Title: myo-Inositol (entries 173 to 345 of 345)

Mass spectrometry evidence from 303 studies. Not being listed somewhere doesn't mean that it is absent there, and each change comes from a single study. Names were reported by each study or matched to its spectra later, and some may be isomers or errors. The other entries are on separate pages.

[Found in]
- choroid plexus (Mus musculus)  1 study
- dorsal root ganglion (Mus musculus)  1 study
- cultured kidney cells (Mus musculus)  1 study
- colon contents (Mus musculus)  1 study
- MEL cells (Mus musculus)  1 study
- small intestine (Mus musculus)  1 study
- embryonic liver (Mus musculus)  1 study
- embryonic cerebrospinal fluid (Mus musculus)  1 study
- colon mucosa (Mus musculus)  1 study
- extraocular muscle (Mus musculus)  1 study
- quadriceps muscle (Mus musculus)  1 study
- bladder (Mus musculus)  1 study
- spleen (Mus musculus)  1 study
- thymus (Mus musculus)  1 study
- bronchoalveolar lavage fluid (Mus musculus)  1 study
- cerebral cortex (Mus musculus)  1 study
- extensor digitorum longus muscle (Mus musculus)  1 study
- soleus muscle (Mus musculus)  1 study
- MPNST cell lines (Mus musculus)  1 study
- red blood cells (Mus musculus)  1 study
- astrocytes (Mus musculus)  1 study
- leaf (Nicotiana tabacum)  1 study
- leaf (Nicotiana tabacum with Cucumber mosaic virus)  1 study
- edible part (Ocimum basilicum)  1 study
- leaf (Oryza sativa)  1 study
- caryopsis (Oryza sativa)  1 study
- grain (Oryza sativa)  1 study
- whole plant (Oryza sativa)  1 study
- rumen fluid (Ovis aries)  1 study
- fruit (Phoenix dactylifera)  1 study
- infected red blood cells (Plasmodium falciparum)  1 study
- leaf (Populus tremula x Populus tremuloides)  1 study
- edible part (Prunus persica)  1 study
- edible part (Pyrus communis)  1 study
- acorn (Quercus ilex)  1 study
- leaf (Quercus ilex)  1 study
- root (Quercus ilex)  1 study
- brain (Rattus norvegicus)  1 study
- duodenum (Rattus norvegicus)  1 study
- ileum (Rattus norvegicus)  1 study
- hippocampus (Rattus norvegicus)  1 study
- esophageal epithelium (Rattus norvegicus)  1 study
- cerebral cortex (Rattus norvegicus)  1 study
- leaf (Sisymbrium officinale)  1 study
- ovary (Solanum lycopersicum)  1 study
- seed (Solanum lycopersicum with Solanum pimpinellifolium)  1 study
- edible part (Solanum lycopersicum)  1 study
- edible part (Solanum tuberosum)  1 study
- edible part (Spinacia oleracea)  1 study
- feces (Sus scrofa)  1 study
- feces (Sus scrofa with Escherichia coli)  1 study
- jejunum (Sus scrofa)  1 study
- cultured cells (Symbiodinium microadriaticum)  1 study
- root (Thesium chinense)  1 study
- haustorium (Thesium chinense)  1 study
- cultured cells (Trypanosoma brucei brucei)  1 study
- seed (Vigna unguiculata)  1 study
- wine (Vitis vinifera)  1 study
- leaf (Zea mays with Cochliobolus heterostrophus)  1 study
- shoot (Zea mays)  1 study
- kernel (Zea mays)  1 study
- feces (microbial community with Canis lupus familiaris)  1 study
- feces (microbial community with Homo sapiens)  1 study
- cultured cells (microbial community)  1 study

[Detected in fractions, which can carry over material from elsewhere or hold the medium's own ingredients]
- skeletal muscle, mitochondrial matrix (Mus musculus)  2 studies
- skeletal muscle, extramitochondrial buffer (Mus musculus)  2 studies
- HL-1 cells, culture medium (Mus musculus)  2 studies
- culture medium (Mus musculus)  2 studies
- cultured cells, culture medium (Acinetobacter johnsonii)  1 study
- cultured cells, culture medium (Acinetobacter radioresistens)  1 study
- egg, polar extract (Apis mellifera)  1 study
- leaf, apoplastic fluid (Arabidopsis thaliana)  1 study
- cultured cells, culture medium (Escherichia coli)  1 study
- cardiac fibroblasts, culture medium (Homo sapiens)  1 study
- BT-474 cells, culture medium (Homo sapiens)  1 study
- CAR-T cells, culture medium (Homo sapiens)  1 study
- erythrocyte culture medium, culture medium (Homo sapiens)  1 study
- erythrocyte culture medium, culture medium (Homo sapiens with Babesia divergens)  1 study
- skeletal muscle, mitochondria (Mus musculus)  1 study
- C2C12 myotubes, culture medium (Mus musculus)  1 study
- reactor water, culture medium (microbial community)  1 study

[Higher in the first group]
- FACS-sorted alveolar macrophages from bronchoalveolar lavage of adult mice | Tfam knockout vs wild type | 2-fold (n=3)
- human EDTA blood plasma | necrotizing soft-tissue infection vs non-infected controls | 1.7-fold (n=24)
- caecal contents of adult male conventional C57BL/6J mice | restraint stress (collected immediately) vs naive | 2-fold (n=7)
- caecal contents of adult male conventional C57BL/6J mice | restraint stress (collected 45 min later) vs naive | 2.4-fold (n=7)
- luminal contents of the cecum of C57BL/6 mice | amoxicillin vs vehicle | 3.7-fold (n=6)
- Saccharomyces cerevisiae cells grown in YPGE medium | 37 °C vs 30 °C, atg3 null | 1.7-fold (n=5)
- Saccharomyces cerevisiae cells grown in YPGE medium | 37 °C vs 30 °C, atg32 null | 1.8-fold (n=5)
- Saccharomyces cerevisiae cells grown in YPAD medium | concanamycin A vs DMSO, wild-type | 1.6-fold (n=4)
- Saccharomyces cerevisiae cells grown in YPAD medium | gem1 knockout vs wild-type, both DMSO | 1.5-fold (n=4)
- Symbiodinium microadriaticum cultures (strain RT61) grown in F/2 medium | antibiotic mix plus Triton X-100 vs untreated | 1.5-fold (n=5)
- epididymal white adipose tissue of adult male C57BL/6J mice | pentobarbital anesthesia vs cervical dislocation | 1.6-fold (n=8)
- feces of healthy adult domestic shorthair cats | clindamycin with placebo (days 26-28) vs baseline | 3.3-fold (n=8)
- feces of healthy adult domestic shorthair cats | clindamycin with synbiotic (days 26-28) vs baseline | 2.5-fold (n=8)
- feces of healthy adult domestic shorthair research cats | clindamycin with placebo (end of 21-day treatment) vs baseline | 3.4-fold (n=4)
- feces of weaned piglets | day 6 vs day -1 in sham-dosed controls | 4-fold (n=4)
- gastrocnemius muscle of aged (78-week-old) male mice | KPC tumor-bearing vs saline control, aged mice | 1.8-fold (n=5)
- gastrocnemius muscle of young (8-week-old) male mice | KPC tumor-bearing vs saline control, young mice | 1.6-fold (n=5)
- heart of adult male C57BL/6J mice | continuous isoflurane anesthesia vs cervical dislocation | 5.4-fold (n=8)
- heart of adult male C57BL/6J mice | pentobarbital anesthesia vs cervical dislocation | 2.9-fold (n=8)
- heart tissue of mice from the R92W-TnT hypertrophic cardiomyopathy model line | R92W-TnT hypertrophic cardiomyopathy mutant vs control | 1.6-fold (n=8)
- human HOG oligodendroglioma cells expressing empty vector | BAY 2402234 vs DMSO, in empty-vector cells | 3.1-fold (n=8)
- human HOG oligodendroglioma cells expressing IDH1 R132H | BAY 2402234 vs DMSO, in IDH1 R132H cells | 2.8-fold (n=8)
- MACS-purified trophozoite-stage Plasmodium falciparum 3D7 infected red blood cells | ZY19489 (10x IC50, 2.5 h) vs no drug | 3-fold (n=3)
- MACS-purified trophozoite-stage Plasmodium falciparum 3D7 infected red blood cells | atovaquone (10x IC50, 2.5 h) vs no drug | 3.2-fold (n=3)
- human K562 cells cultured in RPMI | 100 nM folic acid vs 2,000 nM folic acid (6 days) | 2-fold (n=4)
- human K562 cells | 100 nM folic acid for 4 days vs 2,000 nM folic acid | 1.5-fold (n=4)
- human K562 cells | 100 nM folic acid for 8 days vs 2,000 nM folic acid | 1.9-fold (n=3)
- human K562 cells | 100 nM vs 2000 nM folic acid for 6 days, both with vehicle | 2.3-fold (n=4)
- rosette leaves of 3-week-old Arabidopsis thaliana Col-0 (DR5 line) plants | drought for 12 days vs well-watered, wild type | 2.3-fold (n=5)
- rosette leaves of 3-week-old Arabidopsis thaliana Col-0 (DR5 line) plants | drought for 12 days vs well-watered, hda6 mutant | 1.7-fold (n=5)
- rosette leaves of 3-week-old Arabidopsis thaliana Col-0 (DR5 line) plants | drought for 14 days vs well-watered, hda6 mutant | 1.8-fold (n=4)
- fourth leaves of 8-day-old rice (Oryza sativa Japonica cv. Kitaake) plants | MIPS (RINO1) overexpression vs wild type, 6 h in MS solution without NaCl | 2.3-fold (n=6)
- fourth leaves of 8-day-old rice (Oryza sativa Japonica cv. Kitaake) plants | MIPS (RINO1) overexpression vs wild type, 12 h in MS solution without NaCl | 1.7-fold (n=6)
- leaves of 14-day-old maize plants | 38°C vs 28°C growth, mock-inoculated | 6.5-fold (n=5)
- liver of adult male C57BL/6J mice | CDAHFD for 8 weeks vs standard chow diet | 1.5-fold (n=6)
- liver of adult male C57BL/6J mice | CDAHFD for 12 weeks vs standard chow diet | 1.6-fold (n=6)
- mouse erythroleukemia (MEL) cells in culture | 100 nM folic acid for 4 days vs 2,000 nM folic acid | 1.6-fold (n=4)
- right ventricular free wall of adult male rats | SC144 vs vehicle, both in monocrotaline rats | 2.5-fold (n=10)
- roots of hydroponically grown Amaranthus caudatus plants | zinc sulfate (300 µmol/L, 1 week) vs untreated | 2-fold (n=3)
- seeds of cowpea (Vigna unguiculata) | germinated 24 h (30 °C, 6 h light, 110% water) vs soaked 5 h | 2.5-fold (n=3)
- seeds of cowpea (Vigna unguiculata) | 35 °C vs 25 °C germination, both dark and 80% water | 2.8-fold (n=3)
- seeds of Lens culinaris cv. Anicia | early imbibition at 25°C (12 h) vs dry seeds | 2.3-fold (n=3)
- seeds of Lens culinaris cv. Anicia | late (24 h) vs early (12 h) imbibition at 25°C | 2.1-fold (n=3)
- seeds of Lens culinaris cv. Anicia | early imbibition at 30°C (8 h) vs dry seeds | 2.4-fold (n=3)
- seeds of Lens culinaris cv. Anicia | late (24 h) vs early (8 h) imbibition at 30°C | 1.6-fold (n=3)
- shoots of Arabidopsis thaliana accession Col-0 | nitrogen deficiency vs nitrogen sufficient, both well watered | 3-fold (n=6)
- shoots of Arabidopsis thaliana accession Col-0 | combined drought and nitrogen deficiency vs well watered nitrogen sufficient | 2.4-fold (n=8)
- shoots of Arabidopsis thaliana accession Bur-0 | nitrogen deficiency vs nitrogen sufficient, both well watered | 2.8-fold (n=7)
- shoots of Arabidopsis thaliana accession Bur-0 | combined drought and nitrogen deficiency vs well watered nitrogen sufficient | 2.9-fold (n=7); this study has 2 more such comparisons
- cooked pectoralis profundus muscle of Black Angus cattle | pasture-finished vs grain-finished | 1.5-fold (n=17)

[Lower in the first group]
- serum of 15-month-old male mice | 16 h fast vs fed, SIRT1 overexpression | 1.5-fold (n=7)
- serum of germ-free Swiss Webster mice mono-colonized with Clostridium sporogenes | fldC mutant vs wild-type Clostridium sporogenes colonization | 1.7-fold (n=5)
- mouse bone marrow-derived macrophages | LPS (24 h) vs untreated, in wild type | 2.3-fold (n=5)
- mouse bone marrow-derived macrophages | LPS (24 h) vs untreated, in Nos2 knockout | 2.6-fold (n=5)
- human iPSC-derived brain organoids | PTEN, TP53, CDKN2A and CDKN2B knockout vs wild type, both 1 month old | 2.2-fold (n=5)
- human iPSC-derived brain organoids | PTEN and TP53 knockout vs wild type, both 4 months old | 2.4-fold (n=5)
- human iPSC-derived brain organoids | PTEN, TP53, CDKN2A and CDKN2B knockout vs wild type, both 4 months old | 2.6-fold (n=5)
- human iPSC-derived brain organoids | PTEN, TP53 and NF1 knockout vs wild type, all 4 months old | 2.4-fold (n=5)
- human BT-474 breast cancer cells | 0.05 µM rotenone vs untreated (24 h) | 1.5-fold (n=3)
- human BT-474 breast cancer cells | 0.1 µM rotenone vs untreated (24 h) | 1.6-fold (n=3)
- human BT-474 breast cancer cells | 1 µM rotenone vs untreated (24 h) | 1.8-fold (n=3)
- human BT-474 breast cancer cells | 2 µM rotenone vs untreated (24 h) | 1.6-fold (n=3); this study has 2 more such comparisons
- mature seeds (caryopses) of rice | cultivar Kasalath (indica) vs cultivar Nipponbare (japonica) | 1.7-fold (n=4)
- CD8+ T cells purified from mouse spleen and stimulated with anti-CD3 for 72 h | Sirt2 knockout vs wild type | 1.6-fold (n=4)
- activated CD8+ T cells from mouse spleen and lymph nodes, cultured in vitro | GOT1 knockout vs wild type, in serine-replete medium | 1.6-fold (n=3)
- activated CD8+ T cells from mouse spleen and lymph nodes, cultured in vitro | GOT1 knockout vs wild type, in serine-free medium | 1.6-fold (n=3)
- cecal content of cefoperazone-treated adult C57BL/6 mice | 30 h after C. difficile challenge vs before challenge | 2.7-fold (n=7)
- fresh cerebrospinal fluid of CD-1 mice vs fresh cerebrospinal fluid of adult CD-1 mice | embryonic (E14.5) CSF vs adult female CSF, both fresh | 5-fold (n=4)
- fresh cerebrospinal fluid of CD-1 mice vs fresh cerebrospinal fluid of adult CD-1 mice | embryonic (E14.5) CSF vs adult male CSF, both fresh | 4.1-fold (n=4)
- frozen cerebrospinal fluid of CD-1 mice vs frozen cerebrospinal fluid of adult CD-1 mice | embryonic (E14.5) CSF vs adult female CSF, both frozen | 4.6-fold (n=4)
- frozen cerebrospinal fluid of CD-1 mice vs frozen cerebrospinal fluid of adult CD-1 mice | embryonic (E14.5) CSF vs adult male CSF, both frozen | 4.4-fold (n=4)
- luminal contents of the distal small intestine of C57BL/6 mice | amoxicillin vs vehicle | 2.5-fold (n=6)
- culture supernatant of human A+ erythrocyte cultures | Babesia divergens infection vs uninfected | 44-fold (n=5)
- stool of healthy adult volunteers | exclusive enteral nutrition diet vs omnivore diet | 2.4-fold (n=10)
- human HEK293 cells | TRAP1 knockout vs wild type, both DMSO-treated | 1.6-fold (n=3)
- leaves of 14-day-old maize plants | Cochliobolus heterostrophus inoculation vs mock, both after heat stress and return to 28°C | 4.5-fold (n=4)
- liver of adult male C57BL/6J mice | continuous isoflurane anesthesia vs cervical dislocation | 1.6-fold (n=8)
- liver of adult male C57BL/6J mice | ketamine anesthesia vs cervical dislocation | 2-fold (n=8)
- liver of adult male C57BL/6J mice | pentobarbital anesthesia vs cervical dislocation | 1.8-fold (n=8)
- human MDA-MB-231 breast cancer cells | radioresistant vs parental cells | 5.1-fold (n=5)
- human MDA-MB-468 breast cancer cells | homocysteine medium (12 h) vs methionine medium | 1.5-fold (n=4)
- human MDA-MB-468 breast cancer cells | homocysteine medium (24 h) vs methionine medium | 1.6-fold (n=4)
- human NALM6 B-cell acute lymphoblastic leukemia cells | ADDA 5 complex IV inhibitor (24 h) vs vehicle | 1.7-fold (n=3)
- primary human pulmonary artery smooth muscle cells grown in culture | idiopathic pulmonary arterial hypertension vs control | 2.2-fold (n=5)
- human A+ erythrocyte cultures (pellets) | Babesia divergens infection vs uninfected | 39-fold (n=3)
- right ventricular free wall of adult male rats | monocrotaline with vehicle vs control | 2.4-fold (n=10)
- mitochondria isolated from skeletal muscle of female C57BL/6J mice, incubated in vitro with substrates | 20 min vs 0 min of incubation with 2.4 µM palmitic acid | 3.1-fold (n=5)
- mitochondria isolated from skeletal muscle of female C57BL/6J mice, incubated in vitro with substrates | 20 min vs 0 min of incubation with 9.6 µM palmitic acid | 3.2-fold (n=5)
- human U2OS osteosarcoma cells with AP20187-dimerizable PERK | AP20187 24 h vs vehicle, wild-type ATF4 | 1.5-fold (n=3)
- uterine fluid of Holstein dairy cows | cows with metritis vs matched cows without metritis, on the day of metritis diagnosis | 7.1-fold (n=52)

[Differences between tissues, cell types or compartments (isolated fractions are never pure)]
- Mus musculus | kidney vs liver | 29-fold higher (n=3)
- Quercus ilex | root vs leaf | 1.5-fold lower (n=3)